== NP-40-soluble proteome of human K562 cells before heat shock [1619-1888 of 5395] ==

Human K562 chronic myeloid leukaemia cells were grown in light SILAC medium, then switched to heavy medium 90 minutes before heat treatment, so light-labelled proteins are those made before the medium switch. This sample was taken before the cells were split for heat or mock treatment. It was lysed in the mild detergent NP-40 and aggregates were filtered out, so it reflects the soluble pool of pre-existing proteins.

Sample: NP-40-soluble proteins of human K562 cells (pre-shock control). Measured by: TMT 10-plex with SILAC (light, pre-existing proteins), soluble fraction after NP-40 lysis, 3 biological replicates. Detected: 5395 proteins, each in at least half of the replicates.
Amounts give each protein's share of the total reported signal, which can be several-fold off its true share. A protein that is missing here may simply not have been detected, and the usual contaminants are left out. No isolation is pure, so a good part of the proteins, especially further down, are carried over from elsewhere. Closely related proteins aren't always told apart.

rank	symbol	name	share (ppm)	annotated in
1619	GNB1L	Guanine nucleotide-binding protein subunit beta-like protein 1	160	cytoplasm and nucleus
1620	UHRF1	E3 ubiquitin-protein ligase UHRF1	160	
1621	TP53RK	EKC/KEOPS complex subunit TP53RK	160	cytoplasm and nucleus
1622	MPHOSPH10	U3 small nucleolar ribonucleoprotein protein MPP10	160	nucleus and nucleolus
1623	SH3BP1	SH3 domain-binding protein 1	160	cell projection and cell junction
1624	KIAA1033	WASH complex subunit 7	160	
1625	ATP6V0A1	V-type proton ATPase 116 kDa subunit a 1	160	cytoplasmic vesicle and clathrin-coated vesicle membrane
1626	RBMXL1	RNA binding motif protein, X-linked-like-1	160	nucleus
1627	CDKAL1	Threonylcarbamoyladenosine tRNA methylthiotransferase	160	endoplasmic reticulum
1628	IDH3B	Isocitrate dehydrogenase	160	
1629	NUDCD1	NudC domain-containing protein 1	160	cytoplasm and nucleus
1630	SLC25A22	Mitochondrial glutamate carrier 1	160	mitochondrion
1631	RIOK2	Serine/threonine-protein kinase RIO2	160	cytoplasm
1632	PPP2R5D	Serine/threonine-protein phosphatase 2A 56 kDa regulatory subunit delta isoform	160	cytoplasm and nucleus
1633	NUP85	Nuclear pore complex protein Nup85	160	nucleus and nuclear pore complex
1634	CTPS2	CTP synthase 2	160	
1635	IPO8	Importin-8	160	cytoplasm and nucleus
1636	NQO1	NAD(P)H dehydrogenase [quinone] 1	160	
1637	EMG1	Ribosomal RNA small subunit methyltransferase NEP1	160	nucleus and nucleolus
1638	GCDH	Glutaryl-CoA dehydrogenase, mitochondrial	160	mitochondrion
1639	ERO1A	ERO1-like protein alpha	150	endoplasmic reticulum and Golgi
1640	ZC3H13	Zinc finger CCCH domain-containing protein 13	150	nucleus and nucleoplasm
1641	RDH11	Retinol dehydrogenase 11	150	endoplasmic reticulum
1642	CAVIN1	Caveolae-associated protein 1	150	membrane and caveola
1643	RRP9	U3 small nucleolar RNA-interacting protein 2	150	nucleus and nucleolus
1644	UBA3	NEDD8-activating enzyme E1 catalytic subunit	150	
1645	RABGGTB	Geranylgeranyl transferase type-2 subunit beta	150	
1646	CSTF2	Cleavage stimulation factor subunit 2	150	nucleus
1647	COPE	Coatomer protein complex, subunit epsilon, isoform CRA_g	150	
1648	SQLE	Squalene monooxygenase	150	
1649	ACOT9	Acyl-coenzyme A thioesterase 9, mitochondrial	150	mitochondrion
1650	TPMT	Thiopurine S-methyltransferase	150	cytoplasm
1651	PPA2	Inorganic pyrophosphatase 2, mitochondrial	150	
1652	OSGEP	tRNA N6-adenosine threonylcarbamoyltransferase	150	cytoplasm and nucleus
1653	CPT2	Carnitine O-palmitoyltransferase 2, mitochondrial	150	mitochondrion
1654	ATP2A3	Sarcoplasmic/endoplasmic reticulum calcium ATPase 3	150	nucleus and endoplasmic reticulum
1655	UBAP2	Ubiquitin-associated protein 2	150	nucleus and chromosome
1656	SREK1	Splicing regulatory glutamine/lysine-rich protein 1	150	nucleus
1657	TSFM	Elongation factor Ts, mitochondrial	150	mitochondrion
1658	SEC24D	Protein transport protein Sec24D	150	cytoplasmic vesicle and copii-coated vesicle membrane
1659	ERCC2	General transcription and DNA repair factor IIH helicase subunit XPD	150	nucleus and cytoplasm
1660	CCNT1	Cyclin-T1	150	nucleus
1661	GSTK1	Glutathione S-transferase kappa 1	150	peroxisome
1662	BCCIP	BRCA2 and CDKN1A-interacting protein	150	nucleus and cytoplasm
1663	USP19	Ubiquitin carboxyl-terminal hydrolase 19	150	endoplasmic reticulum
1664	HIC2	Hypermethylated in cancer 2 protein	150	nucleus
1665	STAM	Signal transducing adapter molecule 1	150	cytoplasm and early endosome membrane
1666	NIT2	Omega-amidase NIT2	150	cytoplasm
1667	ATP2B1	Plasma membrane calcium-transporting ATPase 1	150	cell membrane and basolateral cell membrane
1668	ZNF330	Zinc finger protein 330	150	nucleus and nucleolus
1669	SPART	Spartin	150	cytoplasm and midbody
1670	SYNGR2	Synaptogyrin-2	150	cytoplasmic vesicle membrane and cytoplasmic vesicle
1671	BRI3BP	BRI3-binding protein	150	mitochondrion
1672	CAVIN2	Caveolae-associated protein 2	150	cytoplasm and cytosol
1673	KNL1	Outer kinetochore KNL1 complex subunit KNL1	150	nucleus and chromosome
1674	ERLIN1	Erlin-1	150	endoplasmic reticulum
1675	ATAD3B	ATPase family AAA domain-containing protein 3B	150	mitochondrion
1676	ACOX1	Peroxisomal acyl-coenzyme A oxidase 1	150	peroxisome
1677	SYAP1	Synapse-associated protein 1	150	cytoplasm and perinuclear region
1678	SHMT1	Serine hydroxymethyltransferase, cytosolic	150	cytoplasm
1679	GATB	Glutamyl-tRNA(Gln) amidotransferase subunit B, mitochondrial	150	mitochondrion
1680	PPP2R4	Serine/threonine-protein phosphatase 2A activator	150	
1681	OTUB1	Ubiquitin thioesterase OTUB1	150	
1682	ARFIP2	Arfaptin-2	150	
1683	WDR26	WD repeat-containing protein 26	150	cytoplasm and nucleus
1684	PTCD3	Small ribosomal subunit protein mS39	150	mitochondrion
1685	ASNA1		150	
1686	WDR43	WD repeat-containing protein 43	150	nucleus and nucleolus
1687	SH3GLB2	Endophilin-B2	150	
1688	METAP1	Methionine aminopeptidase 1	150	cytoplasm
1689	SLC2A1	Solute carrier family 2, facilitated glucose transporter member 1	150	cell membrane and melanosome
1690	RPL27A	Large ribosomal subunit protein uL15	150	cytoplasm
1691	IDI1	Isopentenyl-diphosphate Delta-isomerase 1	150	peroxisome
1692	PDLIM7	PDZ and LIM domain protein 7	150	cytoplasm and cytoskeleton
1693	A0A096LNH5	Protein LOC102724023	150	
1694	PAPOLA	Poly(A) polymerase alpha	150	
1695	RPA2	Replication protein A 32 kDa subunit	150	nucleus and pml body
1696	SSR4	Translocon-associated protein subunit delta	150	endoplasmic reticulum
1697	HAUS3	HAUS augmin-like complex subunit 3	150	cytoplasm and cytoskeleton
1698	ANKRD28	Serine/threonine-protein phosphatase 6 regulatory ankyrin repeat subunit A	150	nucleus and nucleoplasm
1699	ADNP	Activity-dependent neuroprotector homeobox protein	150	nucleus and chromosome
1700	MYL4	Myosin light chain 4	150	
1701	RTCA	RNA 3'-terminal phosphate cyclase	150	nucleus and nucleoplasm
1702	VAC14	Protein VAC14 homolog	150	endosome membrane and microsome membrane
1703	RUFY1	RUN and FYVE domain-containing protein 1	150	early endosome membrane
1704	FBL	rRNA 2'-O-methyltransferase fibrillarin	150	
1705	SCYL2	SCY1-like protein 2	150	
1706	ARHGAP18	Rho GTPase-activating protein 18	150	cytoplasm
1707	TELO2	Telomere length regulation protein TEL2 homolog	150	cytoplasm and membrane
1708	ABCB10	ATP-binding cassette sub-family B member 10, mitochondrial	150	mitochondrion
1709	SUPV3L1	ATP-dependent RNA helicase SUPV3L1, mitochondrial	150	nucleus and mitochondrion
1710	NT5DC1	5'-nucleotidase domain-containing protein 1	150	
1711	SMC5	Structural maintenance of chromosomes protein 5	150	nucleus and chromosome
1712	WDR70	WD repeat-containing protein 70	150	
1713	COPS5	COP9 signalosome complex subunit 5	150	cytoplasm and cytosol
1714	RPL17	60S ribosomal protein L17	150	
1715	EML2	Echinoderm microtubule-associated protein-like 2	150	
1716	RAB8B	Ras-related protein Rab-8B	150	cell membrane and cytoplasmic vesicle
1717	GTF3C4	General transcription factor 3C polypeptide 4	150	nucleus
1718	ACTR1A	Alpha-centractin	150	cytoplasm and cytoskeleton
1719	ENY2	Transcription and mRNA export factor ENY2	150	nucleus and nucleoplasm
1720	MTHFR	Methylenetetrahydrofolate reductase (NADPH)	150	
1721	HM13	Signal peptide peptidase	150	endoplasmic reticulum and membrane
1722	XPO4	Exportin-4	150	
1723	PDHB	Pyruvate dehydrogenase E1 component subunit beta, mitochondrial	150	mitochondrion
1724	PPP4R2	Serine/threonine-protein phosphatase 4 regulatory subunit 2	150	cytoplasm and cytoskeleton
1725	NAPA	Alpha-soluble NSF attachment protein	150	cell membrane
1726	AK3	GTP:AMP phosphotransferase AK3, mitochondrial	150	mitochondrion
1727	RPRD2	Regulation of nuclear pre-mRNA domain-containing protein 2	150	
1728	CTNNA1	Catenin alpha-1	150	cytoplasm and cytoskeleton
1729	HGH1	Protein HGH1 homolog	150	
1730	POLR1C	DNA-directed RNA polymerases I and III subunit RPAC1	150	nucleus and nucleolus
1731	PAF1	RNA polymerase II-associated factor 1 homolog	150	nucleus
1732	KLC2	Kinesin light chain 2	150	cytoplasm and cytoskeleton
1733	MCTS1	Malignant T-cell-amplified sequence 1	150	cytoplasm
1734	CNOT2	CCR4-NOT transcription complex subunit 2	150	
1735	MOGS	Mannosyl-oligosaccharide glucosidase	150	endoplasmic reticulum
1736	ANXA6	Annexin A6	140	cytoplasm and melanosome
1737	TARS2	Threonine--tRNA ligase, mitochondrial	140	mitochondrion
1738	PIP4K2C	Phosphatidylinositol 5-phosphate 4-kinase type-2 gamma	140	endoplasmic reticulum and cytoplasm
1739	EIF2AK2	Interferon-induced, double-stranded RNA-activated protein kinase	140	cytoplasm and nucleus
1740	WDR48	WD repeat-containing protein 48	140	nucleus and cytoplasm
1741	CDC42BPA	Serine/threonine-protein kinase MRCK alpha	140	
1742	DNAAF5	Dynein axonemal assembly factor 5	140	cytoplasm and dynein axonemal particle
1743	ACAD9	Complex I assembly factor ACAD9, mitochondrial	140	mitochondrion
1744	BRD8	Bromodomain-containing protein 8	140	
1745	RPS27	Small ribosomal subunit protein eS27	140	cytoplasm and nucleus
1746	PDCD10	Programmed cell death protein 10	140	
1747	RNF114	E3 ubiquitin-protein ligase RNF114	140	cytoplasm and nucleus
1748	TMX2	Thioredoxin-related transmembrane protein 2	140	endoplasmic reticulum and mitochondrion
1749	DIDO1	Death-inducer obliterator 1	140	cytoplasm and nucleus
1750	PAIP1	Polyadenylate-binding protein-interacting protein 1	140	cytoplasm
1751	UTP25	U3 small nucleolar RNA-associated protein 25 homolog	140	nucleus and nucleolus
1752	PPP2CA	Serine/threonine-protein phosphatase 2A catalytic subunit alpha isoform	140	cytoplasm and nucleus
1753	EXOSC6	Exosome complex component MTR3	140	cytoplasm and nucleus
1754	MMUT	Methylmalonyl-CoA mutase, mitochondrial	140	mitochondrion and cytoplasm
1755	POLE	DNA polymerase	140	
1756	PTPN2	Tyrosine-protein phosphatase non-receptor type 2	140	endoplasmic reticulum and nucleus
1757	TRAPPC8	Trafficking protein particle complex subunit 8	140	
1758	TACC1	Transforming acidic coiled-coil-containing protein 1	140	cytoplasm and nucleus
1759	ELP2	Elongator complex protein 2	140	cytoplasm and nucleus
1760	RCSD1	CapZ-interacting protein	140	
1761	PXN	Paxillin	140	
1762	OGFOD1	Prolyl 3-hydroxylase OGFOD1	140	
1763	NDUFS4	NADH dehydrogenase [ubiquinone] iron-sulfur protein 4, mitochondrial	140	mitochondrion
1764	CPOX	Oxygen-dependent coproporphyrinogen-III oxidase, mitochondrial	140	mitochondrion
1765	INTS13	Integrator complex subunit 13	140	nucleus and cytoplasm
1766	BMP2K	BMP-2-inducible protein kinase	140	nucleus
1767	RABL6	Chromosome 9 open reading frame 86, isoform CRA_b	140	
1768	SERPINB9	Serpin B9	140	cytoplasm
1769	WRNIP1	ATPase WRNIP1	140	nucleus and cytoplasm
1770	TFG	Protein TFG	140	endoplasmic reticulum
1771	MAP2K7	Dual specificity mitogen-activated protein kinase kinase 7	140	nucleus and cytoplasm
1772	THOC1	THO complex subunit 1	140	
1773	TIA1	Nucleolysin TIA-1 isoform p40	140	
1774	GOLGB1	Golgin subfamily B member 1	140	Golgi
1775	ARMT1	Damage-control phosphatase ARMT1	140	
1776	HEXA	Beta-hexosaminidase	140	
1777	SLC25A11	Mitochondrial 2-oxoglutarate/malate carrier protein	140	
1778	TOE1	Target of EGR1 protein 1	140	nucleus and nucleolus
1779	YOD1	Ubiquitin thioesterase OTU1	140	cytoplasm
1780	ZMAT2	Zinc finger matrin-type protein 2	140	nucleus
1781	ELP4	Elongator complex protein 4	140	cytoplasm and nucleus
1782	WDR5	WD repeat-containing protein 5	140	nucleus
1783	LACTB2	Endoribonuclease LACTB2	140	mitochondrion
1784	RNASEH2B	Ribonuclease H2 subunit B	140	
1785	GGH	Gamma-glutamyl hydrolase	140	secreted and extracellular space
1786	PRRC1	Protein PRRC1	140	Golgi and cytoplasm
1787	YLPM1	YLP motif-containing protein 1	140	nucleus
1788	PITPNB	Phosphatidylinositol transfer protein beta isoform	140	Golgi and endoplasmic reticulum
1789	SELENBP1	Methanethiol oxidase	140	nucleus and cytoplasm
1790	TUBB6	Tubulin beta-6 chain	140	cytoplasm and cytoskeleton
1791	WDR33	pre-mRNA 3' end processing protein WDR33	140	nucleus
1792	ATP13A1	Endoplasmic reticulum transmembrane helix translocase	140	endoplasmic reticulum
1793	BPTF	Nucleosome-remodeling factor subunit BPTF	140	cytoplasm and nucleus
1794	WDR77	Methylosome protein WDR77	140	nucleus and cytoplasm
1795	TOMM20	Mitochondrial import receptor subunit TOM20 homolog	140	mitochondrion
1796	PYCR1	Pyrroline-5-carboxylate reductase 1, mitochondrial	140	mitochondrion
1797	MRPL37	Large ribosomal subunit protein mL37	140	mitochondrion
1798	PHF3	PHD finger protein 3	140	
1799	PLCB3	1-phosphatidylinositol 4,5-bisphosphate phosphodiesterase beta-3	140	cytoplasm and membrane
1800	SFSWAP	Splicing factor, suppressor of white-apricot homolog	140	nucleus
1801	RAVER1	Ribonucleoprotein PTB-binding 1	140	
1802	FAM98B	Protein FAM98B	140	nucleus and cytoplasm
1803	XPNPEP3	Xaa-Pro aminopeptidase 3	140	mitochondrion and cytoplasm
1804	TACO1	Translational activator of cytochrome c oxidase 1	140	mitochondrion
1805	POLR3C	DNA-directed RNA polymerase III subunit RPC3	140	nucleus
1806	HDGFL2	Hepatoma-derived growth factor-related protein 2	140	nucleus and cytoplasm
1807	ADD2	Beta-adducin	140	cytoplasm and cytoskeleton
1808	POLR2E	DNA-directed RNA polymerases I, II, and III subunit RPABC1	140	nucleus and nucleolus
1809	GRSF1	G-rich sequence factor 1	140	
1810	IMPA1	Inositol monophosphatase 1	140	cytoplasm
1811	PTPN12	Tyrosine-protein phosphatase non-receptor type 12	140	cytoplasm and cell junction
1812	CHMP2A	Charged multivesicular body protein 2a	140	late endosome membrane and nucleus
1813	TMCO1	Calcium load-activated calcium channel	140	endoplasmic reticulum and Golgi
1814	SLIRP	SRA stem-loop-interacting RNA-binding protein, mitochondrial	140	mitochondrion and nucleus
1815	SKP1	S-phase kinase-associated protein 1	140	
1816	MORC3	MORC family CW-type zinc finger protein 3	140	nucleus and nucleoplasm
1817	MCCC1	Methylcrotonoyl-CoA carboxylase subunit alpha, mitochondrial	140	mitochondrion
1818	ECI1	Enoyl-CoA delta isomerase 1, mitochondrial	140	mitochondrion
1819	UBE2S	Ubiquitin-conjugating enzyme E2 S	140	
1820	EXOSC4	Exosome complex component RRP41	140	cytoplasm and nucleus
1821	CENPE	Centromere-associated protein E	140	
1822	SLC7A5	Large neutral amino acids transporter small subunit 1	140	apical cell membrane and cell membrane
1823	SH3BGRL3	SH3 domain-binding glutamic acid-rich-like protein 3	140	
1824	SNAP23	Synaptosomal-associated protein 23	140	cell membrane and synapse
1825	COX5A	Cytochrome c oxidase subunit 5A, mitochondrial	140	
1826	EED	Polycomb protein EED	140	nucleus and chromosome
1827	PITHD1	PITH domain-containing protein 1	140	cytoplasm
1828	LSM6	U6 snRNA-associated Sm-like protein LSm6	140	cytoplasm and nucleus
1829	GALK1	Galactokinase	140	
1830	AAMP	Angio-associated migratory cell protein	140	
1831	MVD	Diphosphomevalonate decarboxylase	140	cytoplasm
1832	APMAP	Adipocyte plasma membrane-associated protein	140	membrane
1833	PKMYT1	Membrane-associated tyrosine- and threonine-specific cdc2-inhibitory kinase	140	endoplasmic reticulum and Golgi
1834	RPL14	60S ribosomal protein L14	140	
1835	RPS6KA1	Ribosomal protein S6 kinase	140	
1836	ZC3H14	Zinc finger CCCH domain-containing protein 14	140	nucleus and cytoplasm
1837	EI24	Etoposide-induced protein 2.4 homolog	140	
1838	PANK4	4'-phosphopantetheine phosphatase	140	cytoplasm
1839	GHITM	Growth hormone-inducible transmembrane protein	140	mitochondrion
1840	DHCR7	7-dehydrocholesterol reductase	140	endoplasmic reticulum
1841	GATAD2B	Transcriptional repressor p66-beta	140	
1842	WNK1	Serine/threonine-protein kinase WNK1	140	
1843	DDT	D-dopachrome decarboxylase	140	cytoplasm
1844	EZH2	Histone-lysine N-methyltransferase EZH2	140	nucleus
1845	TUBG1	Tubulin gamma-1 chain	140	cytoplasm and cytoskeleton
1846	EPS15L1	Epidermal growth factor receptor substrate 15-like 1	130	
1847	TXNDC9	Thioredoxin domain-containing protein 9	130	cytoplasm and nucleus
1848	NOP14	Nucleolar protein 14	130	nucleus and nucleolus
1849	UCK2	Uridine-cytidine kinase 2	130	
1850	LYN	Tyrosine-protein kinase Lyn	130	cell membrane and nucleus
1851	G3V599	Melanoma inhibitory activity protein 2	130	
1852	CYP51A1	Lanosterol 14-alpha demethylase	130	endoplasmic reticulum and microsome membrane
1853	UTP15	U3 small nucleolar RNA-associated protein 15 homolog	130	nucleus and nucleolus
1854	CPPED1	Serine/threonine-protein phosphatase CPPED1	130	cytoplasm
1855	GTPBP10	GTP-binding protein 10	130	nucleus and nucleolus
1856	STAG1	Cohesin subunit SA-1	130	nucleus and chromosome
1857	PDCD6	Programmed cell death protein 6	130	endoplasmic reticulum and cytoplasmic vesicle
1858	AGO2	Protein argonaute-2	130	cytoplasm and p-body
1859	DECR1	2,4-dienoyl-CoA reductase [(3E)-enoyl-CoA-producing], mitochondrial	130	mitochondrion
1860	CMSS1	Protein CMSS1	130	
1861	NDUFAF4	NADH dehydrogenase [ubiquinone] 1 alpha subcomplex assembly factor 4	130	mitochondrion and membrane
1862	TRMT5	tRNA (guanine(37)-N(1))-methyltransferase	130	mitochondrion and nucleus
1863	BCAP29	B-cell receptor-associated protein 29	130	
1864	TBC1D13	TBC1 domain family member 13	130	membrane and cytoplasm
1865	PDHX	Pyruvate dehydrogenase protein X component, mitochondrial	130	mitochondrion
1866	RAD23B	UV excision repair protein RAD23 homolog B	130	nucleus and cytoplasm
1867	USP16	Ubiquitin carboxyl-terminal hydrolase 16	130	nucleus and cytoplasm
1868	PPM1A	Protein phosphatase 1A	130	nucleus and cytoplasm
1869	CFAP20	Cilia- and flagella-associated protein 20	130	nucleus and cytoplasm
1870	PSME3IP1	PSME3-interacting protein	130	nucleus
1871	HSD17B12	Very-long-chain 3-oxoacyl-CoA reductase	130	endoplasmic reticulum
1872	BCAS2	Pre-mRNA-splicing factor SPF27	130	nucleus and nucleolus
1873	EPM2AIP1	EPM2A-interacting protein 1	130	endoplasmic reticulum
1874	CHMP1A	Charged multivesicular body protein 1a	130	cytoplasm and endosome membrane
1875	A0A087WSV8	Nucleobindin 2, isoform CRA_b	130	
1876	KPNA6	Importin subunit alpha-7	130	
1877	METTL5	Methyltransferase-like protein 5	130	
1878	PFKM	ATP-dependent 6-phosphofructokinase, muscle type	130	cytoplasm
1879	PSMG1	Proteasome assembly chaperone 1	130	cytoplasm and endoplasmic reticulum
1880	UPF3B	Regulator of nonsense transcripts 3B	130	nucleus and cytoplasm
1881	HMGB3	High mobility group protein B3	130	
1882	CFDP1	Craniofacial development protein 1	130	chromosome and centromere
1883	GOSR1	Golgi SNAP receptor complex member 1	130	
1884	GOLPH3	Golgi phosphoprotein 3	130	Golgi and mitochondrion
1885	PPIG	Peptidyl-prolyl cis-trans isomerase G	130	nucleus
1886	EDC3	Enhancer of mRNA-decapping protein 3	130	cytoplasm and p-body
1887	SRFBP1	Serum response factor-binding protein 1	130	cytoplasm and perinuclear region
1888	CYCS	Cytochrome c	130	